**LOC100499687 Bifunctional inhibitor/plant lipid transfer protein/seed storage helical domain-containing protein in Glycine max**

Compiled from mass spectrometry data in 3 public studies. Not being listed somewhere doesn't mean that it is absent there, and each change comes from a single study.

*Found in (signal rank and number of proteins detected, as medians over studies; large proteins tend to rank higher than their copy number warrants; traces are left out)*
- leaf [rank 1900 of 7200 (1 study)]
- alternative protein food [rank 1700 of 4300 (1 study)]
- seed [rank 2100 of 3500 (1 study)]